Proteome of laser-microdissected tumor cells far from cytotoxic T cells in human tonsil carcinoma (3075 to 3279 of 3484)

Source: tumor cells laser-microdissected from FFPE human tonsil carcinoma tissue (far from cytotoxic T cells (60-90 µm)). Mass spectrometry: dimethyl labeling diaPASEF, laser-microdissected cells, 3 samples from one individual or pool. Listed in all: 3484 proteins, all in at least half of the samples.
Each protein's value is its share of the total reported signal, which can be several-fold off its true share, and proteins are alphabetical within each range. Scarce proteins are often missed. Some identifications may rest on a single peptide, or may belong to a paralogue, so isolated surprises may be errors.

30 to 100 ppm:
  ACACA [Q13085]
  ACSL4 [O60488]
  AKAP13 [Q12802]
  ALDH16A1 [Q8IZ83]
  ANAPC5 [Q9UJX4]
  AP3M2 [P53677]
  ARSK [Q6UWY0]
  ATXN3 [P54252]
  BBX [Q8WY36]
  BCCIP [Q9P287]
  BTD [P43251]
  C9 [P02748]
  CA1 [P00915]
  CASK [O14936]
  CCDC47 [Q96A33]
  CCDC51 [Q96ER9]
  CDC27 [P30260]
  CHD1L [Q86WJ1]
  CKAP2 [Q8WWK9]
  CTPS1 [P17812]
  CTSG [P08311]
  CTSV [O60911]
  CXADR [P78310]
  DAAM2/DAAM1 [Q86T65]
  DCAKD [Q8WVC6]
  EBNA1BP2 [Q99848]
  EIF3M [Q7L2H7]
  ENAH [Q8N8S7]
  FLG2 [Q5D862]
  FRYL [O94915]
  HMOX1 [P09601]
  INPP5B [P32019]
  KANK2 [Q63ZY3]
  KMT2A [Q03164]
  LLPH [Q9BRT6]
  LMCD1 [Q9NZU5]
  MED14 [O60244]
  MED24 [O75448]
  MMAA [Q8IVH4]
  MRPL20 [Q9BYC9]
  MRPL48 [Q96GC5]
  MTHFS [P49914]
  MYL11 [Q96A32]
  NCKAP1L [P55160]
  NECAP2 [Q9NVZ3]
  NFU1 [Q9UMS0]
  NIFK [Q9BYG3]
  NRDC [O43847]
  NUDT3 [O95989]
  NUSAP1 [Q9BXS6]
  ORC4 [O43929]
  PARP14 [Q460N5]
  PFKM [P08237]
  PLAA [Q9Y263]
  PLEKHA1 [Q9HB21]
  PON2 [Q15165]
  PPP1R2 [P41236]
  PTRH2 [Q9Y3E5]
  PWWP2A [Q96N64]
  RAB23 [Q9ULC3]
  RAB33B [Q9H082]
  RBM26 [Q5T8P6]
  RDH10 [Q8IZV5]
  RHEB [Q15382]
  RIPK1 [Q13546]
  RPRD2 [Q5VT52]
  SCD5 [Q86SK9]
  SLC44A2 [Q8IWA5]
  SMPD4 [Q9NXE4]
  SPTBN2 [O15020]
  STX5 [Q13190]
  TAP2 [Q03519]
  TMEM230 [Q96A57]
  TRIM56 [Q9BRZ2]
  UBE2D3 [P61077]
  UBE2J1 [Q9Y385]
  UPF3B [Q9BZI7]
  VAMP2/VAMP3 [P63027]
  VIRMA [Q69YN4]
  WASF2 [Q9Y6W5]
  WASHC4 [Q2M389]

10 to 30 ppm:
  ADAP1 [O75689]
  AGPAT3 [Q9NRZ7]
  ALG10/ALG10B [Q5BKT4]
  ANKHD1 [Q8IWZ3]
  APOC1 [P02654]
  ARID2 [Q68CP9]
  ARMC8 [Q8IUR7]
  ARVCF [O00192]
  ATM [Q13315]
  BABAM1 [Q9NWV8]
  BMS1 [Q14692]
  CCM2 [Q9BSQ5]
  CDC123 [O75794]
  CDCP1 [Q9H5V8]
  CEBPZ [Q03701]
  CHLSN [Q9BRJ6]
  CHML [P26374]
  CLCA4 [Q14CN2]
  CLPX [O76031]
  COMMD5 [Q9GZQ3]
  COMMD8 [Q9NX08]
  COPS2 [P61201]
  CPPED1 [Q9BRF8]
  CRYZL1 [O95825]
  DAZAP1 [Q96EP5]
  DCTN3 [O75935]
  DCTPP1 [Q9H773]
  DNAJC1 [Q96KC8]
  DSC1 [Q08554]
  F8A1 [P23610]
  FAHD1 [Q6P587]
  FAM50A [Q14320]
  FLYWCH2 [Q96CP2]
  FMNL2 [Q96PY5]
  FTO [Q9C0B1]
  GLE1 [Q53GS7]
  GTF3C1 [Q12789]
  GTF3C3 [Q9Y5Q9]
  HEXIM1 [O94992]
  IDO1 [P14902]
  IGFBP7 [Q16270]
  IGLV1-40 [P01703]
  IL1RAP [Q9NPH3]
  INPP1 [P49441]
  IRAK1 [P51617]
  IRF5 [Q13568]
  KDM3A [Q9Y4C1]
  KNTC1 [P50748]
  KRT3 [P12035]
  LIG3 [P49916]
  LIN9 [Q5TKA1]
  LYSMD2 [Q8IV50]
  MADD [Q8WXG6]
  MAFF [Q9ULX9]
  MAP2 [P11137]
  MED12 [Q93074]
  MED25 [Q71SY5]
  MFN1 [Q8IWA4]
  MPHOSPH6 [Q99547]
  MPRIP [Q6WCQ1]
  MRPS25 [P82663]
  MT-ND4 [P03905]
  MVB12A [Q96EY5]
  MYO9B [Q13459]
  NCK1 [P16333]
  NCOA2 [Q15596]
  NDUFS4 [O43181]
  NFS1 [Q9Y697]
  NHSL2 [Q5HYW2]
  NUBP2 [Q9Y5Y2]
  NUP35 [Q8NFH5]
  NUP54 [Q7Z3B4]
  OSBPL10 [Q9BXB5]
  OSBPL11 [Q9BXB4]
  PANK2 [Q9BZ23]
  PHF2 [O75151]
  PI4K2A [Q9BTU6]
  PIGU [Q9H490]
  PMM1 [Q92871]
  PNPO [Q9NVS9]
  POLA1 [P09884]
  POLE3 [Q9NRF9]
  PPFIA1 [Q13136]
  PRKRA [O75569]
  PRRC2C [Q9Y520]
  PTPMT1 [Q8WUK0]
  PUS7 [Q96PZ0]
  R3HDM2 [Q9Y2K5]
  RAC2 [P15153]
  RBBP5 [Q15291]
  RELCH [Q9P260]
  RGS10 [O43665]
  RMND1 [Q9NWS8]
  RPL7L1 [Q6DKI1]
  RXRA [P19793]
  SCAMP2 [O15127]
  SGPL1 [O95470]
  SHARPIN [Q9H0F6]
  SMS [P52788]
  SOS1 [Q07889]
  SQLE [Q14534]
  STS [P08842]
  SUGP1 [Q8IWZ8]
  SUGP2 [Q8IX01]
  SURF1 [Q15526]
  SYNJ2 [O15056]
  THOP1 [P52888]
  TJP1 [Q07157]
  TNS3 [Q68CZ2]
  TOMM6 [Q96B49]
  TOX4 [O94842]
  TRIM32 [Q13049]
  TRIM65 [Q6PJ69]
  TRNT1 [Q96Q11]
  TRPV4 [Q9HBA0]
  UAP1L1 [Q3KQV9]
  UBLCP1 [Q8WVY7]
  USP47 [Q96K76]
  USP54 [Q70EL1]
  VARS2 [Q5ST30]
  WDR75 [Q8IWA0]
  WIPF1 [O43516]
  XIAP [P98170]
  ZC3H14 [Q6PJT7]